Glycitein

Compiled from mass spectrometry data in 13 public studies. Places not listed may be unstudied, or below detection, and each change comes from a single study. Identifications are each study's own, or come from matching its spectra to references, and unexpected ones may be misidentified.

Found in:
- cecal contents (Mus musculus) — 3 studies
- blood serum (Mus musculus) — 2 studies
- small intestine contents (Mus musculus) — 2 studies
- blood plasma (Mus musculus) — 2 studies
- edible part (Glycine max) — 1 study
- cecal contents (Mus musculus with Clostridioides difficile) — 1 study
- feces (Mus musculus) — 1 study
- cecum (Mus musculus with Escherichia coli) — 1 study
- cecum (Mus musculus) — 1 study
- cecal contents (Mus musculus with Eggerthella lenta) — 1 study
- large intestine contents (Mus musculus) — 1 study
- large intestine contents (Mus musculus with Eggerthella lenta) — 1 study
- small intestine contents (Mus musculus with Eggerthella lenta) — 1 study
- colon mucosa (Mus musculus) — 1 study
- stomach contents (Mus musculus) — 1 study
- proximal small intestine contents (Mus musculus) — 1 study
- mid small intestine contents (Mus musculus) — 1 study
- distal small intestine contents (Mus musculus) — 1 study
- colon contents (Mus musculus) — 1 study
- feces (microbial community with Homo sapiens) — 1 study

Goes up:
- luminal contents of the cecum of C57BL/6 mice | amoxicillin vs vehicle | 13x (n=6)
- luminal contents of the colon of C57BL/6 mice | amoxicillin vs vehicle | 3.8x (n=5)

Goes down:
- caecal contents of adult male colonized germ-free C57BL/6J mice | restraint stress (collected 45 min later) vs naive | 4.4x (n=7)